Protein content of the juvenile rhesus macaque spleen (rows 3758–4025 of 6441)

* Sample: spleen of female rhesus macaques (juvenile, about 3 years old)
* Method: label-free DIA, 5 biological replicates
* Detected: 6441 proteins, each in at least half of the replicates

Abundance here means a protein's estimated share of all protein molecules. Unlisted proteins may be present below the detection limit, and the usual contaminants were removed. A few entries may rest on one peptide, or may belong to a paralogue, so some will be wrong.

* ADA2 Adenosine deaminase 2: 7.5 ppm
* ASPSCR1 Tether containing UBX domain for GLUT4: 7.4 ppm
* F7GF55: 7.4 ppm
* EGK_16174 Pleiotropic regulator 1: 7.4 ppm
* MGAT2 Alpha-1,6-mannosyl-glycoprotein 2-beta-N-acetylglucosaminyltransferase: 7.4 ppm
* A0A1D5Q0R1: 7.4 ppm
* OTUD6B ubiquitinyl hydrolase 1: 7.4 ppm
* USP8 Ubiquitin carboxyl-terminal hydrolase 8: 7.4 ppm
* ATAD1 Outer mitochondrial transmembrane helix translocase: 7.4 ppm
* A0A1D5Q3G2: 7.4 ppm
* IFI44L Interferon-induced protein 44-like: 7.4 ppm
* C1H1orf198 Chromosome 1 C1orf198 homolog: 7.4 ppm
* F2 Prothrombin: 7.4 ppm
* ANK3 Ankyrin 3: 7.4 ppm
* DERL2 Derlin: 7.4 ppm, detected in 4 of 5
* OLFML3 Homeodomain interacting protein kinase 1: 7.4 ppm
* NCOA5 Nuclear receptor coactivator 5: 7.4 ppm
* EGK_18054 Importin N-terminal domain-containing protein: 7.4 ppm
* CASC4 Protein GOLM2: 7.4 ppm
* MRPS34 28S ribosomal protein S34, mitochondrial: 7.4 ppm
* THOC5 THO complex subunit 5: 7.4 ppm
* H9H442: 7.4 ppm
* A0A1D5Q3I6: 7.4 ppm
* EGK_09066 N-sulfoglucosamine sulfohydrolase: 7.4 ppm
* A0A1D5QD08: 7.4 ppm
* TNPO2 Transportin 2: 7.4 ppm
* F6Z2G8: 7.4 ppm
* A0A1D5R4J9: 7.4 ppm
* EGK_20580 Protein LAS1-like protein: 7.4 ppm
* CRELD1 protein disulfide-isomerase: 7.4 ppm
* DGUOK Deoxyguanosine kinase: 7.3 ppm
* SPTLC2 serine C-palmitoyltransferase: 7.3 ppm
* GZMB Granzyme B: 7.3 ppm
* EGK_19372 Cleavage and polyadenylation specificity factor subunit 1: 7.3 ppm
* MCEE Methylmalonyl-CoA epimerase, mitochondrial: 7.3 ppm
* CRABP1 Cellular retinoic acid binding protein 1: 7.3 ppm
* EGK_14810 Ankyrin repeat and SAM domain-containing protein 1A: 7.3 ppm
* EP300 histone acetyltransferase: 7.3 ppm
* A0A1D5RFU2: 7.3 ppm
* F7GAS4: 7.3 ppm
* ANKMY2 Ankyrin repeat and MYND domain-containing protein 2: 7.3 ppm
* ARFGEF2 ADP ribosylation factor guanine nucleotide exchange factor 2: 7.3 ppm
* PSAT1 Phosphoserine aminotransferase: 7.3 ppm
* INMT Indolethylamine N-methyltransferase isoform 1: 7.3 ppm, detected in 4 of 5
* SATB1 DNA-binding protein SATB1 isoform 1: 7.3 ppm
* TMED4 Transmembrane emp24 domain-containing protein 4: 7.3 ppm
* A0A1D5RCH0: 7.3 ppm
* SARS2 Serine--tRNA ligase, mitochondrial: 7.3 ppm
* F7ASL5: 7.3 ppm
* A0A0H4LFN4 Immunglobulin light chain variable region: 7.3 ppm
* AIFM2 Ferroptosis suppressor protein 1: 7.3 ppm, detected in 3 of 5
* F7HUF4: 7.3 ppm
* PLCB2 1-phosphatidylinositol 4,5-bisphosphate phosphodiesterase: 7.3 ppm
* KLHDC4 Kelch domain containing 4: 7.3 ppm
* PPP1R14B Protein phosphatase 1 regulatory subunit 14: 7.3 ppm, detected in 4 of 5
* ZNF326 DBIRD complex subunit ZNF326: 7.3 ppm
* NTPCR Cancer-related nucleoside-triphosphatase: 7.3 ppm
* THTPA Thiamine-triphosphatase: 7.3 ppm
* MTCH1 Mitochondrial carrier homolog 1: 7.3 ppm
* CXCL12 Stromal cell-derived factor 1: 7.3 ppm
* EIF4E2 Eukaryotic translation initiation factor 4E type 2: 7.3 ppm
* FUNDC2 FUN14 domain-containing protein 2: 7.3 ppm
* A0A1D5QLY0: 7.3 ppm
* GBF1 Golgi-specific brefeldin A-resistance guanine nucleotide exchange factor 1: 7.3 ppm
* CRTAC1 Cartilage acidic protein 1: 7.3 ppm, detected in 4 of 5
* EGK_05767 Neurexin/syndecan/glycophorin C domain-containing protein: 7.2 ppm
* SRPRA Signal recognition particle receptor subunit alpha: 7.2 ppm
* SBF1 SET binding factor 1: 7.2 ppm
* QPCTL Glutaminyl-peptide cyclotransferase-like protein: 7.2 ppm
* F7HS46: 7.2 ppm
* SDCBP Syndecan binding protein: 7.2 ppm
* LRRC25 Leucine rich repeat containing 25: 7.2 ppm
* PRXL2A Peroxiredoxin-like 2A: 7.2 ppm
* EGK_03272 Tapasin-related protein: 7.2 ppm, detected in 4 of 5
* A0A1D5QD25: 7.2 ppm
* EGK_03515 Tyrosine--tRNA ligase: 7.2 ppm
* SEC24D SEC24 homolog D, COPII coat complex component: 7.2 ppm
* TBC1D2B TBC1 domain family member 2B: 7.2 ppm
* PTDSS2 Phosphatidylserine synthase: 7.2 ppm
* NPC1 NPC intracellular cholesterol transporter 1: 7.2 ppm
* CEP170 Centrosomal protein 170: 7.2 ppm
* CPT2 Carnitine O-palmitoyltransferase 2, mitochondrial: 7.2 ppm
* PTPRE Receptor-type tyrosine-protein phosphatase: 7.2 ppm
* SUN1 Sad1 and UNC84 domain containing 1: 7.2 ppm
* F6Z9D7: 7.2 ppm
* FN3K protein-ribulosamine 3-kinase: 7.2 ppm
* PIP4K2C Phosphatidylinositol 5-phosphate 4-kinase type-2 gamma: 7.2 ppm
* MSI2 Musashi RNA binding protein 2: 7.1 ppm
* HTATSF1 17S U2 SnRNP complex component HTATSF1: 7.1 ppm
* HEATR1 HEAT repeat-containing protein 1: 7.1 ppm
* A0A1D5R9R3: 7.1 ppm
* GSTA4 glutathione transferase: 7.1 ppm
* EGK_16402 Zinc finger RNA-binding protein: 7.1 ppm
* EGK_11301 N-alpha-acetyltransferase 50: 7.1 ppm
* A0A1D5RCC2: 7.1 ppm
* H9FPF5: 7.1 ppm
* LRCH1 Leucine rich repeats and calponin homology domain containing 1: 7.1 ppm
* EGK_16437 RPTOR independent companion of MTOR complex 2: 7.1 ppm, detected in 4 of 5
* MYEF2 Myelin expression factor 2: 7.1 ppm
* SYVN1 E3 ubiquitin-protein ligase synoviolin: 7.1 ppm
* ISCU Iron-sulfur cluster assembly enzyme ISCU: 7.1 ppm
* A0A1Z2TI05 Immunglobulin light chain variable region: 7.1 ppm, detected in 4 of 5
* HSPA14 Heat shock 70 kDa protein 14: 7.1 ppm
* CD3G T-cell surface glycoprotein CD3 gamma chain: 7.1 ppm
* F7CDY6: 7.1 ppm
* B3GLCT Beta-1,3-glucosyltransferase: 7.1 ppm
* PDK3 Protein-serine/threonine kinase: 7.1 ppm
* AGFG2 ArfGAP with FG repeats 2: 7.1 ppm
* RNMTL1 RNA methyltransferase-like protein 1: 7.1 ppm
* ZMIZ1 Zinc finger MIZ-type containing 1: 7.1 ppm
* EGK_20633 Histone deacetylase: 7.1 ppm
* ZC3H4 Zinc finger CCCH domain-containing protein 4: 7.1 ppm
* VPS28 Vacuolar protein sorting-associated protein 28 homolog: 7.1 ppm
* A0A1D5QWA3: 7 ppm
* FLYWCH2 FLYWCH family member 2: 7 ppm, detected in 4 of 5
* EMC7 Endoplasmic reticulum membrane protein complex subunit 7: 7 ppm
* CLASP2 CLIP-associating protein 1: 7 ppm
* HIP1R Huntingtin-interacting protein 1-related protein: 7 ppm
* MTCP1NB Cx9C motif-containing protein 4: 7 ppm
* PWP2 Periodic tryptophan protein 2 homolog: 7 ppm
* A0A1D5QEA3: 7 ppm
* SYNJ1 Synaptojanin-1: 7 ppm
* ABCD1 ATP binding cassette subfamily D member 1: 7 ppm
* TAOK1 non-specific serine/threonine protein kinase: 7 ppm
* A0A1D5QL07: 7 ppm
* WDR36 WD repeat domain 36: 7 ppm
* WDR48 WD repeat-containing protein 48: 7 ppm
* TBC1D1 TBC1 domain family member 1: 7 ppm
* COL15A1 Collagen alpha-1(XV) chain: 7 ppm
* RAB23 Ras-related protein Rab-23: 7 ppm
* EGK_20077 Caspase 7: 7 ppm
* TFCP2 Transcription factor CP2: 7 ppm
* F6WK94: 7 ppm
* NAA16 N-alpha-acetyltransferase 16, NatA auxiliary subunit: 7 ppm
* CD180 CD180 antigen: 7 ppm
* TUT7 Terminal uridylyl transferase 7: 7 ppm
* A0A1D5RCQ1: 7 ppm
* ASS1 Argininosuccinate synthase: 7 ppm
* SLC9A9 Sodium/hydrogen exchanger: 7 ppm
* CTNNA2 Catenin alpha-2: 7 ppm
* NUDT9 ADP-ribose pyrophosphatase, mitochondrial: 7 ppm
* FCHO1 FCH domain only protein 1 isoform b: 7 ppm
* TAMM41 Phosphatidate cytidylyltransferase, mitochondrial: 7 ppm
* NARS2 Asparaginyl-tRNA synthetase: 7 ppm
* A0A1D5R0J5: 7 ppm
* GBA1 Glucosylceramidase: 7 ppm
* FHIP2B FHF complex subunit HOOK interacting protein 2B: 7 ppm
* TBCE Tubulin-specific chaperone E: 7 ppm
* F7G2K5: 6.9 ppm
* A0A1D5R6M4: 6.9 ppm
* PALMD Palmdelphin: 6.9 ppm
* FCHO2 F-BAR domain only protein 2: 6.9 ppm
* C12orf5 Fructose-2,6-bisphosphatase TIGAR: 6.9 ppm
* CC2D1A Coiled-coil and C2 domain-containing protein 1A: 6.9 ppm
* ELP3 Elongator complex protein 3: 6.9 ppm
* HDAC6 Protein deacetylase HDAC6: 6.9 ppm
* EGK_14420 Receptor-interacting serine/threonine-protein kinase 1: 6.9 ppm
* RDH11 NADP-retinol dehydrogenase: 6.9 ppm
* SURF2 Surfeit 2: 6.9 ppm
* RIN3 Ras and Rab interactor 3: 6.9 ppm
* SEC24A SEC24 homolog A, COPII coat complex component: 6.9 ppm
* WARS2 Tryptophan--tRNA ligase, mitochondrial: 6.9 ppm
* A0A1D5QM15: 6.9 ppm
* STRN4 Striatin-4: 6.9 ppm
* A0A1D5RBP3: 6.9 ppm
* SIAE Sialate O-acetylesterase: 6.9 ppm, detected in 4 of 5
* TRAPPC6B Trafficking protein particle complex subunit 6B: 6.9 ppm
* DIS3 Exosome complex exonuclease RRP44: 6.9 ppm
* ARRB2 Beta-arrestin-2: 6.9 ppm
* CHPT1 Cholinephosphotransferase 1: 6.9 ppm, detected in 4 of 5
* COQ8A Atypical kinase COQ8A, mitochondrial: 6.9 ppm
* A0A1D5Q7V1: 6.9 ppm
* MRPL54 Large ribosomal subunit protein mL54: 6.9 ppm
* VPS39 VPS39 subunit of HOPS complex: 6.9 ppm
* EGK_09247 Exosome complex component RRP43: 6.9 ppm
* PLEKHG1 Pleckstrin homology and RhoGEF domain containing G1: 6.9 ppm
* S100A16 Protein S100: 6.9 ppm
* MVD Diphosphomevalonate decarboxylase: 6.8 ppm
* A0A1D5QZU9: 6.8 ppm
* F7GZB2: 6.8 ppm
* A0A1D5Q0H3: 6.8 ppm, detected in 3 of 5
* SYNRG Synergin gamma: 6.8 ppm
* CSNK2A2 Casein kinase II subunit alpha: 6.8 ppm
* RSF1 Remodeling and spacing factor 1: 6.8 ppm
* A0A1D5QBK1: 6.8 ppm
* ACP6 Lysophosphatidic acid phosphatase type 6: 6.8 ppm
* F6WB73: 6.8 ppm
* ERMP1 Endoplasmic reticulum metallopeptidase 1: 6.8 ppm
* CASKIN2 CASK interacting protein 2: 6.8 ppm
* NFATC3 Nuclear factor of activated T-cells, cytoplasmic 3 isoform 1: 6.8 ppm
* DBT Dihydrolipoamide acetyltransferase component of pyruvate dehydrogenase complex: 6.8 ppm
* EGK_03478 FGFR1 oncogene partner 2: 6.8 ppm
* WASF3 Wiskott-Aldrich syndrome protein family member: 6.8 ppm
* F7HPR8: 6.8 ppm
* TIMM44 Mitochondrial import inner membrane translocase subunit TIM44: 6.8 ppm
* EXOSC5 Exosome complex component RRP46: 6.8 ppm
* EGK_17699 FIST C-domain domain-containing protein: 6.8 ppm
* OSBPL10 Oxysterol-binding protein: 6.8 ppm
* CYBC1 Essential for reactive oxygen species protein: 6.8 ppm
* UCK1 Uridine-cytidine kinase: 6.8 ppm
* A0A1D5R823: 6.8 ppm
* PAK1IP1 PAK1 interacting protein 1: 6.7 ppm
* DCAF8 DDB1 and CUL4 associated factor 8: 6.7 ppm
* PTDSS1 Phosphatidylserine synthase: 6.7 ppm
* EGK_09382 Bis(monoacylglycero)phosphate synthase CLN5: 6.7 ppm
* DYRK1A Dual specificity tyrosine-phosphorylation-regulated kinase 1A: 6.7 ppm
* EGK_09622 Kelch-like protein 14: 6.7 ppm, detected in 4 of 5
* BUD23 18S rRNA (guanine-N(7))-methyltransferase: 6.7 ppm
* EGK_19779 Serglycin: 6.7 ppm, detected in 4 of 5
* GIPC3 GIPC PDZ domain containing family member 3: 6.7 ppm
* A0A1D5R143: 6.7 ppm
* A0A1D5Q4D0: 6.7 ppm
* PON2 Paraoxonase: 6.7 ppm
* DAPK3 non-specific serine/threonine protein kinase: 6.7 ppm
* GLA Alpha-galactosidase: 6.7 ppm
* TBK1 Serine/threonine-protein kinase TBK1: 6.7 ppm
* MFAP1 Microfibril associated protein 1: 6.7 ppm
* SLC15A4 Solute carrier family 15 member 4: 6.7 ppm
* USP40 Ubiquitin carboxyl-terminal hydrolase 40: 6.7 ppm, detected in 4 of 5
* CXXC1 CXXC-type zinc finger protein 1: 6.7 ppm
* VASN Vasorin: 6.7 ppm
* F7HJH1 Ras-interacting protein 1: 6.7 ppm
* EGK_09984 ATP-dependent Clp protease proteolytic subunit: 6.6 ppm
* A0A0H4LFP0 Immunglobulin light chain variable region: 6.6 ppm, detected in 4 of 5
* HERC4 Probable E3 ubiquitin-protein ligase HERC4: 6.6 ppm
* ATXN10 Ataxin-10: 6.6 ppm
* AGPAT5 1-acyl-sn-glycerol-3-phosphate acyltransferase epsilon: 6.6 ppm
* BAG5 BAG family molecular chaperone regulator 5: 6.6 ppm
* USP11 ubiquitinyl hydrolase 1: 6.6 ppm
* NT5C3A 5'-nucleotidase: 6.6 ppm
* NUP188 Nucleoporin NUP188: 6.6 ppm
* INTS8 Integrator complex subunit 8: 6.6 ppm
* GRK6 G protein-coupled receptor kinase: 6.6 ppm
* EGK_19911 Retinol-binding protein 4: 6.6 ppm
* RING1 E3 ubiquitin-protein ligase RING1: 6.6 ppm
* TREX1 exodeoxyribonuclease III: 6.6 ppm
* RTF1 RNA polymerase-associated protein RTF1 homolog: 6.6 ppm
* ZC3H14 Zinc finger CCCH domain-containing protein 14: 6.6 ppm
* MTMR6 Myotubularin related protein 6: 6.6 ppm
* CIAO1 Probable cytosolic iron-sulfur protein assembly protein CIAO1: 6.6 ppm
* F7GBC7: 6.6 ppm
* PARP14 Poly [ADP-ribose] polymerase: 6.6 ppm
* EGK_19361 Protein HGH1 homolog: 6.6 ppm
* MFN1 Mitofusin 1: 6.6 ppm
* FKBP10 peptidylprolyl isomerase: 6.6 ppm
* A0A1D5QE57: 6.6 ppm
* SNX30 Sorting nexin-30: 6.6 ppm, detected in 4 of 5
* F7HLC7: 6.6 ppm
* A0A1D5QZA0: 6.6 ppm, detected in 4 of 5
* NFS1 Cysteine desulfurase: 6.6 ppm
* UPF2 UPF2 regulator of nonsense mediated mRNA decay: 6.6 ppm
* MTHFD1L Monofunctional C1-tetrahydrofolate synthase, mitochondrial: 6.6 ppm
* EGK_20226 CD99 antigen: 6.6 ppm
* TTC4 Tetratricopeptide repeat domain 4: 6.6 ppm, detected in 4 of 5
* EGK_05753 CLIP-associating protein 1: 6.6 ppm
* NGLY1 Peptide-N(4)-(N-acetyl-beta-glucosaminyl)asparagine amidase: 6.5 ppm
* NEIL2 Endonuclease 8-like 2: 6.5 ppm
* KYAT3 Kynurenine--oxoglutarate transaminase 3: 6.5 ppm
* BAZ1B Tyrosine-protein kinase BAZ1B: 6.5 ppm
* NEDD1 Protein NEDD1: 6.5 ppm, detected in 4 of 5
* NOC3L Nucleolar complex protein 3 homolog: 6.5 ppm
* DRB MHC class II antigen: 6.5 ppm, detected in 4 of 5
* WDR89 WD repeat-containing protein 89: 6.5 ppm
* STAR U6 snRNA-associated Sm-like protein LSm1: 6.5 ppm
* VPS8 Vacuolar protein sorting-associated protein 8 homolog: 6.5 ppm
* YTHDF1 YTH domain-containing family protein: 6.5 ppm, detected in 4 of 5
* MEF2D Myocyte enhancer factor 2D: 6.5 ppm
* ARSB Arylsulfatase B: 6.5 ppm